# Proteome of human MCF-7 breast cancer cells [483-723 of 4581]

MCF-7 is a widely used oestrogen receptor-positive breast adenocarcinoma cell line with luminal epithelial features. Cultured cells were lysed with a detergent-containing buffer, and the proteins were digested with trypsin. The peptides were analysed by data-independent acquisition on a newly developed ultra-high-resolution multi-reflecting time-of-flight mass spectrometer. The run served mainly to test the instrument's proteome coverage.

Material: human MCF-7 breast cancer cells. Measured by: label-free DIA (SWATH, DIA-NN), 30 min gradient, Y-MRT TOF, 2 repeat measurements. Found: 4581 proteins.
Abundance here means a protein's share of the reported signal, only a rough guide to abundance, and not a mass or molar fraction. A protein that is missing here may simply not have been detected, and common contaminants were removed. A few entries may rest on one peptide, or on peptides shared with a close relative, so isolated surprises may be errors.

| symbol | protein name | amount (%) | seen in |
| --- | --- | --- | --- |
| DDB1 | DNA damage-binding protein 1 | 0.035 | 2/2 |
| EIF3C | Eukaryotic translation initiation factor 3 subunit C | 0.035 | 2/2 |
| KARS1 | Lysine--tRNA ligase | 0.034 | 2/2 |
| DHX15 | ATP-dependent RNA helicase DHX15 | 0.034 | 2/2 |
| MCTS1 | Malignant T-cell-amplified sequence 1 | 0.034 | 2/2 |
| TXNDC17 | Thioredoxin domain-containing protein 17 | 0.034 | 2/2 |
| EIF2S3 | Eukaryotic translation initiation factor 2 subunit 3 | 0.034 | 2/2 |
| TOMM22 | Mitochondrial import receptor subunit TOM22 homolog | 0.034 | 2/2 |
| PDCD4 | Programmed cell death protein 4 | 0.034 | 2/2 |
| ATP5PB | ATP synthase peripheral stalk subunit b, mitochondrial | 0.034 | 2/2 |
| BZW1 | eIF5-mimic protein 2 | 0.034 | 2/2 |
| ARHGDIA | Rho GDP-dissociation inhibitor 1 | 0.034 | 2/2 |
| LTA4H | Leukotriene A-4 hydrolase | 0.034 | 2/2 |
| PSMB4 | Proteasome subunit beta type-4 | 0.034 | 2/2 |
| CAPN1 | Calpain-1 catalytic subunit | 0.033 | 2/2 |
| NOP58 | Nucleolar protein 58 | 0.033 | 2/2 |
| ACTR2 | Actin-related protein 2 | 0.033 | 2/2 |
| OTUB1 | Ubiquitin thioesterase OTUB1 | 0.033 | 2/2 |
| YBX1 | Y-box-binding protein 1 | 0.033 | 2/2 |
| PAK2 | Serine/threonine-protein kinase PAK 2 | 0.033 | 2/2 |
| KDM3B | Lysine-specific demethylase 3B | 0.033 | 2/2 |
| EIF3A | Eukaryotic translation initiation factor 3 subunit A | 0.033 | 2/2 |
| PSMD12 | 26S proteasome non-ATPase regulatory subunit 12 | 0.033 | 2/2 |
| COPB2 | Coatomer subunit beta' | 0.033 | 2/2 |
| ACAT1 | Acetyl-CoA acetyltransferase, mitochondrial | 0.033 | 2/2 |
| NARS1 | Asparagine--tRNA ligase, cytoplasmic | 0.033 | 2/2 |
| RCOR1 | REST corepressor 1 | 0.033 | 2/2 |
| OAT | Ornithine aminotransferase, mitochondrial | 0.033 | 2/2 |
| DHCR7 | 7-dehydrocholesterol reductase | 0.032 | 2/2 |
| SYNGR2 | Synaptogyrin-2 | 0.032 | 2/2 |
| BUB3 | Mitotic checkpoint protein BUB3 | 0.032 | 2/2 |
| PRPS2 | Ribose-phosphate pyrophosphokinase 2 | 0.032 | 2/2 |
| HP1BP3 | Heterochromatin protein 1-binding protein 3 | 0.032 | 2/2 |
| EIF3F | Eukaryotic translation initiation factor 3 subunit F | 0.032 | 2/2 |
| NEDD8 | Ubiquitin-like protein NEDD8 | 0.032 | 2/2 |
| NASP | Nuclear autoantigenic sperm protein | 0.032 | 2/2 |
| TUBB2A | Tubulin beta-2A chain | 0.032 | 2/2 |
| HSP90AB4P | Putative heat shock protein HSP 90-beta 4 | 0.032 | 2/2 |
| COPA | Coatomer subunit alpha | 0.032 | 2/2 |
| HYOU1 | Hypoxia up-regulated protein 1 | 0.032 | 2/2 |
| HPRT1 | Hypoxanthine-guanine phosphoribosyltransferase | 0.032 | 2/2 |
| PSMD1 | 26S proteasome non-ATPase regulatory subunit 1 | 0.031 | 2/2 |
| GRPEL1 | GrpE protein homolog 1, mitochondrial | 0.031 | 2/2 |
| HM13 | Signal peptide peptidase | 0.031 | 2/2 |
| CUTA | Protein CutA | 0.031 | 2/2 |
| USP14 | Ubiquitin carboxyl-terminal hydrolase 14 | 0.031 | 2/2 |
| LRRC47 | Leucine-rich repeat-containing protein 47 | 0.031 | 2/2 |
| HARS1 | Histidine--tRNA ligase, cytoplasmic | 0.031 | 2/2 |
| PLS3 | Plastin-3 | 0.031 | 2/2 |
| NOLC1 | Nucleolar and coiled-body phosphoprotein 1 | 0.031 | 2/2 |
| H2BC26 | Histone H2B type 3-B | 0.031 | 2/2 |
| CSDE1 | Cold shock domain-containing protein E1 | 0.031 | 2/2 |
| ARL3 | ADP-ribosylation factor-like protein 3 | 0.031 | 2/2 |
| UBE2K | Ubiquitin-conjugating enzyme E2 K | 0.031 | 2/2 |
| PDCD6IP | Programmed cell death 6-interacting protein | 0.031 | 2/2 |
| TPM1 | Tropomyosin alpha-1 chain | 0.031 | 2/2 |
| THEM6 | Protein THEM6 | 0.031 | 2/2 |
| PEX3 | Peroxisomal biogenesis factor 3 | 0.031 | 2/2 |
| RBBP7 | Histone-binding protein RBBP7 | 0.031 | 2/2 |
| EPRS1 | Bifunctional glutamate/proline--tRNA ligase | 0.031 | 2/2 |
| PRPF19 | Pre-mRNA-processing factor 19 | 0.031 | 2/2 |
| UPF1 | Regulator of nonsense transcripts 1 | 0.031 | 2/2 |
| GART | Trifunctional purine biosynthetic protein adenosine-3 | 0.031 | 2/2 |
| IDH1 | Isocitrate dehydrogenase [NADP] cytoplasmic | 0.031 | 2/2 |
| MYO1D | Unconventional myosin-Id | 0.03 | 2/2 |
| ZNF207 | BUB3-interacting and GLEBS motif-containing protein ZNF207 | 0.03 | 2/2 |
| SRI | Sorcin | 0.03 | 2/2 |
| MKI67 | Proliferation marker protein Ki-67 | 0.03 | 2/2 |
| DDX46 | Probable ATP-dependent RNA helicase DDX46 | 0.03 | 2/2 |
| SLC7A5 | Large neutral amino acids transporter small subunit 1 | 0.03 | 2/2 |
| RCC1 | Regulator of chromosome condensation | 0.03 | 2/2 |
| SAFB | Scaffold attachment factor B1 | 0.03 | 2/2 |
| DSTN | Destrin | 0.03 | 2/2 |
| GSTM3 | Glutathione S-transferase Mu 3 | 0.03 | 2/2 |
| RRM1 | Ribonucleoside-diphosphate reductase large subunit | 0.03 | 2/2 |
| UQCRQ | Cytochrome b-c1 complex subunit 8 | 0.03 | 2/2 |
| UFM1 | Ubiquitin-fold modifier 1 | 0.03 | 2/2 |
| DARS2 | Aspartate--tRNA ligase, mitochondrial | 0.03 | 2/2 |
| SEC22B | Vesicle-trafficking protein SEC22b | 0.03 | 2/2 |
| EIF3D | Eukaryotic translation initiation factor 3 subunit D | 0.03 | 2/2 |
| RPL36A | Large ribosomal subunit protein eL42 | 0.03 | 2/2 |
| NUDT21 | Cleavage and polyadenylation specificity factor subunit 5 | 0.03 | 2/2 |
| PSMC4 | 26S proteasome regulatory subunit 6B | 0.029 | 2/2 |
| USP10 | Ubiquitin carboxyl-terminal hydrolase 10 | 0.029 | 2/2 |
| TARDBP | TAR DNA-binding protein 43 | 0.029 | 2/2 |
| CSTB | Cystatin-B | 0.029 | 2/2 |
| RAD23A | UV excision repair protein RAD23 homolog A | 0.029 | 2/2 |
| H2AC11/H2AC7/H2AC20/… | Histone H2A type 1 | 0.029 | 2/2 |
| ECH1 | Delta(3,5)-Delta(2,4)-dienoyl-CoA isomerase, mitochondrial | 0.029 | 2/2 |
| BLVRA | Biliverdin reductase A | 0.029 | 2/2 |
| AHSA1 | Activator of 90 kDa heat shock protein ATPase homolog 1 | 0.029 | 2/2 |
| VPS4B | Vacuolar protein sorting-associated protein 4B | 0.029 | 2/2 |
| AARS1 | Alanine--tRNA ligase, cytoplasmic | 0.029 | 2/2 |
| RAB6A | Ras-related protein Rab-6A | 0.029 | 2/2 |
| CAPZB | F-actin-capping protein subunit beta | 0.029 | 2/2 |
| ARF3/ARF1 | ADP-ribosylation factor 3 | 0.028 | 2/2 |
| AIFM1 | Apoptosis-inducing factor 1, mitochondrial | 0.028 | 2/2 |
| DEK | Protein DEK | 0.028 | 2/2 |
| ARCN1 | Coatomer subunit delta | 0.028 | 2/2 |
| EIF4H | Eukaryotic translation initiation factor 4H | 0.028 | 2/2 |
| MCCC2 | Methylcrotonoyl-CoA carboxylase beta chain, mitochondrial | 0.028 | 2/2 |
| ALDOC | Fructose-bisphosphate aldolase C | 0.028 | 2/2 |
| TIMM13 | Mitochondrial import inner membrane translocase subunit Tim13 | 0.028 | 2/2 |
| NDUFV2 | NADH dehydrogenase [ubiquinone] flavoprotein 2, mitochondrial | 0.028 | 2/2 |
| DDX1 | ATP-dependent RNA helicase DDX1 | 0.028 | 2/2 |
| PDAP1 | 28 kDa heat- and acid-stable phosphoprotein | 0.028 | 2/2 |
| VARS1 | Valine--tRNA ligase | 0.028 | 2/2 |
| EIF2S1 | Eukaryotic translation initiation factor 2 subunit 1 | 0.028 | 2/2 |
| CCAR2 | Cell cycle and apoptosis regulator protein 2 | 0.028 | 2/2 |
| PPP1CA | Serine/threonine-protein phosphatase PP1-alpha catalytic subunit | 0.028 | 2/2 |
| AP1B1 | AP-1 complex subunit beta-1 | 0.028 | 2/2 |
| SNRPA1 | U2 small nuclear ribonucleoprotein A' | 0.028 | 2/2 |
| ARMT1 | Damage-control phosphatase ARMT1 | 0.028 | 2/2 |
| RALA | Ras-related protein Ral-A | 0.028 | 2/2 |
| LYPLA1 | Acyl-protein thioesterase 1 | 0.028 | 2/2 |
| IPO7 | Importin-7 | 0.028 | 2/2 |
| EIF5 | Eukaryotic translation initiation factor 5 | 0.028 | 2/2 |
| SLC2A1 | Solute carrier family 2, facilitated glucose transporter member 1 | 0.028 | 2/2 |
| SEPTIN9 | Septin-9 | 0.028 | 2/2 |
| PSMD14 | 26S proteasome non-ATPase regulatory subunit 14 | 0.028 | 2/2 |
| CDC42 | Cell division control protein 42 homolog | 0.027 | 2/2 |
| NANS | N-acetylneuraminate-9-phosphate synthase | 0.027 | 2/2 |
| PDHA1 | Pyruvate dehydrogenase E1 component subunit alpha, somatic form, mitochondrial | 0.027 | 2/2 |
| MAT2A | S-adenosylmethionine synthase isoform type-2 | 0.027 | 2/2 |
| BDH1 | D-beta-hydroxybutyrate dehydrogenase, mitochondrial | 0.027 | 2/2 |
| ABHD11 | sn-1-specific diacylglycerol lipase ABHD11 | 0.027 | 2/2 |
| RPS20 | Small ribosomal subunit protein uS10 | 0.027 | 2/2 |
| ETF1 | Eukaryotic peptide chain release factor subunit 1 | 0.027 | 2/2 |
| RPL3 | Large ribosomal subunit protein uL3 | 0.027 | 2/2 |
| NAA15 | N-alpha-acetyltransferase 15, NatA auxiliary subunit | 0.027 | 2/2 |
| ACTR3 | Actin-related protein 3 | 0.027 | 2/2 |
| SMARCA5 | SWI/SNF-related matrix-associated actin-dependent regulator of chromatin subfamily A member 5 | 0.027 | 2/2 |
| NDUFB11 | NADH dehydrogenase [ubiquinone] 1 beta subcomplex subunit 11, mitochondrial | 0.027 | 2/2 |
| FH | Fumarate hydratase, mitochondrial | 0.027 | 2/2 |
| ARL8B | ADP-ribosylation factor-like protein 8B | 0.027 | 2/2 |
| LUC7L2 | Putative RNA-binding protein Luc7-like 2 | 0.027 | 2/2 |
| DDT | D-dopachrome decarboxylase | 0.027 | 2/2 |
| PABPN1 | Polyadenylate-binding protein 2 | 0.027 | 2/2 |
| TOMM40 | Mitochondrial import receptor subunit TOM40 homolog | 0.027 | 2/2 |
| BCAP31 | B-cell receptor-associated protein 31 | 0.027 | 2/2 |
| UBE2L3 | Ubiquitin-conjugating enzyme E2 L3 | 0.026 | 2/2 |
| COX5A | Cytochrome c oxidase subunit 5A, mitochondrial | 0.026 | 2/2 |
| NSF | Vesicle-fusing ATPase | 0.026 | 2/2 |
| PSMA2 | Proteasome subunit alpha type-2 | 0.026 | 2/2 |
| EIF6 | Eukaryotic translation initiation factor 6 | 0.026 | 2/2 |
| IDE | Insulin-degrading enzyme | 0.026 | 2/2 |
| RPL8 | Large ribosomal subunit protein uL2 | 0.026 | 2/2 |
| PSMB5 | Proteasome subunit beta type-5 | 0.026 | 2/2 |
| GLOD4 | Glyoxalase domain-containing protein 4 | 0.026 | 2/2 |
| HADHB | Trifunctional enzyme subunit beta, mitochondrial | 0.026 | 2/2 |
| XPO1 | Exportin-1 | 0.026 | 2/2 |
| SF1 | Splicing factor 1 | 0.026 | 2/2 |
| S100A13 | Protein S100-A13 | 0.026 | 2/2 |
| PGP | Glycerol-3-phosphate phosphatase | 0.026 | 2/2 |
| STOML2 | Stomatin-like protein 2, mitochondrial | 0.026 | 2/2 |
| RALYL | RNA-binding Raly-like protein | 0.026 | 2/2 |
| CHD4 | Chromodomain-helicase-DNA-binding protein 4 | 0.025 | 2/2 |
| KYNU | Kynureninase | 0.025 | 2/2 |
| SERPINH1 | Serpin H1 | 0.025 | 2/2 |
| ACOT7 | Cytosolic acyl coenzyme A thioester hydrolase | 0.025 | 2/2 |
| AP2B1 | AP-2 complex subunit beta | 0.025 | 2/2 |
| PAFAH1B2 | Platelet-activating factor acetylhydrolase IB subunit alpha2 | 0.025 | 2/2 |
| TPD52L2 | Tumor protein D54 | 0.025 | 2/2 |
| RAP1A | Ras-related protein Rap-1A | 0.025 | 2/2 |
| TIAL1 | Nucleolysin TIAR | 0.025 | 2/2 |
| ISYNA1 | Inositol-3-phosphate synthase 1 | 0.025 | 2/2 |
| TECR | Very-long-chain enoyl-CoA reductase | 0.025 | 2/2 |
| JPT2 | Jupiter microtubule associated homolog 2 | 0.025 | 2/2 |
| AP1S1 | AP-1 complex subunit sigma-1A | 0.025 | 2/2 |
| LMNB2 | Lamin-B2 | 0.025 | 2/2 |
| MT-ATP6 | ATP synthase F(0) complex subunit a | 0.025 | 2/2 |
| SMS | Spermine synthase | 0.025 | 2/2 |
| COPZ1 | Coatomer subunit zeta-1 | 0.025 | 2/2 |
| PGRMC1 | Membrane-associated progesterone receptor component 1 | 0.025 | 2/2 |
| TMX1 | Thioredoxin-related transmembrane protein 1 | 0.025 | 2/2 |
| RPL36AL | Ribosomal protein eL42-like | 0.025 | 1/2 |
| SUPT16H | FACT complex subunit SPT16 | 0.025 | 2/2 |
| NDUFA4 | Cytochrome c oxidase subunit NDUFA4 | 0.025 | 2/2 |
| RAB18 | Ras-related protein Rab-18 | 0.024 | 2/2 |
| TM9SF4 | Transmembrane 9 superfamily member 4 | 0.024 | 2/2 |
| SPCS2 | Signal peptidase complex subunit 2 | 0.024 | 2/2 |
| LARS1 | Leucine--tRNA ligase, cytoplasmic | 0.024 | 2/2 |
| ANXA7 | Annexin A7 | 0.024 | 2/2 |
| HSPH1 | Heat shock protein 105 kDa | 0.024 | 2/2 |
| ANP32E | Acidic leucine-rich nuclear phosphoprotein 32 family member E | 0.024 | 2/2 |
| CTNNA1 | Catenin alpha-1 | 0.024 | 2/2 |
| GARS1 | Glycine--tRNA ligase | 0.024 | 2/2 |
| COPE | Coatomer subunit epsilon | 0.024 | 2/2 |
| CMTR1 | Cap-specific mRNA (nucleoside-2'-O-)-methyltransferase 1 | 0.024 | 2/2 |
| LARP1 | La-related protein 1 | 0.024 | 2/2 |
| EIF5B | Eukaryotic translation initiation factor 5B | 0.024 | 2/2 |
| PSMD13 | 26S proteasome non-ATPase regulatory subunit 13 | 0.024 | 2/2 |
| NSUN2 | RNA cytosine C(5)-methyltransferase NSUN2 | 0.024 | 2/2 |
| CORO1A | Coronin-1A | 0.024 | 2/2 |
| SSR4 | Translocon-associated protein subunit delta | 0.024 | 2/2 |
| APEX1 | DNA repair nuclease/redox regulator APEX1 | 0.024 | 2/2 |
| HNRNPH3 | Heterogeneous nuclear ribonucleoprotein H3 | 0.024 | 2/2 |
| WARS1 | Tryptophan--tRNA ligase, cytoplasmic | 0.024 | 2/2 |
| EIF2S2 | Eukaryotic translation initiation factor 2 subunit 2 | 0.024 | 2/2 |
| SRP9 | Signal recognition particle 9 kDa protein | 0.024 | 2/2 |
| COX7A2 | Cytochrome c oxidase subunit 7A2, mitochondrial | 0.023 | 2/2 |
| ATXN2L | Ataxin-2-like protein | 0.023 | 2/2 |
| APMAP | Adipocyte plasma membrane-associated protein | 0.023 | 2/2 |
| SNU13 | NHP2-like protein 1 | 0.023 | 2/2 |
| FARSB | Phenylalanine--tRNA ligase beta subunit | 0.023 | 2/2 |
| UQCRC2 | Cytochrome b-c1 complex subunit 2, mitochondrial | 0.023 | 2/2 |
| GCA | Grancalcin | 0.023 | 2/2 |
| MRPL12 | Large ribosomal subunit protein bL12m | 0.023 | 2/2 |
| UBE2M | NEDD8-conjugating enzyme Ubc12 | 0.023 | 2/2 |
| PGLS | 6-phosphogluconolactonase | 0.023 | 2/2 |
| ATP1B1 | Sodium/potassium-transporting ATPase subunit beta-1 | 0.023 | 2/2 |
| PSME3 | Proteasome activator complex subunit 3 | 0.023 | 2/2 |
| GNPNAT1 | Glucosamine 6-phosphate N-acetyltransferase | 0.023 | 2/2 |
| RSL1D1 | Ribosomal L1 domain-containing protein 1 | 0.023 | 2/2 |
| EPCAM | Epithelial cell adhesion molecule | 0.023 | 2/2 |
| BSG | Basigin | 0.023 | 2/2 |
| RTCB | RNA-splicing ligase RtcB homolog | 0.023 | 2/2 |
| GRSF1 | G-rich sequence factor 1 | 0.023 | 2/2 |
| NOP2 | 28S rRNA (cytosine(4447)-C(5))-methyltransferase | 0.023 | 2/2 |
| MAPK3 | Mitogen-activated protein kinase 3 | 0.023 | 2/2 |
| ARF4 | ADP-ribosylation factor 4 | 0.023 | 2/2 |
| RNPEP | Aminopeptidase B | 0.023 | 2/2 |
| SLC25A10 | Mitochondrial dicarboxylate carrier | 0.023 | 2/2 |
| GNAS | Guanine nucleotide-binding protein G(s) subunit alpha isoforms XLas | 0.023 | 2/2 |
| HSPBP1 | Hsp70-binding protein 1 | 0.023 | 2/2 |
| PFN2 | Profilin-2 | 0.023 | 2/2 |
| G3BP1 | Ras GTPase-activating protein-binding protein 1 | 0.023 | 2/2 |
| DPP3 | Dipeptidyl peptidase 3 | 0.023 | 2/2 |
| ANXA4 | Annexin A4 | 0.023 | 2/2 |
| IMMT | MICOS complex subunit MIC60 | 0.023 | 2/2 |
| DDX6 | Probable ATP-dependent RNA helicase DDX6 | 0.023 | 2/2 |
| PSPC1 | Paraspeckle component 1 | 0.022 | 2/2 |
| AP1M2 | AP-1 complex subunit mu-2 | 0.022 | 2/2 |
| CORO1B | Coronin-1B | 0.022 | 2/2 |
| RPS26 | Small ribosomal subunit protein eS26 | 0.022 | 2/2 |
| BZW2 | eIF5-mimic protein 1 | 0.022 | 2/2 |
| PTMS | Parathymosin | 0.022 | 2/2 |
| COPG1 | Coatomer subunit gamma-1 | 0.022 | 2/2 |
| MRTO4 | mRNA turnover protein 4 homolog | 0.022 | 2/2 |
| ACIN1 | Apoptotic chromatin condensation inducer in the nucleus | 0.022 | 2/2 |
| STUB1 | E3 ubiquitin-protein ligase CHIP | 0.022 | 2/2 |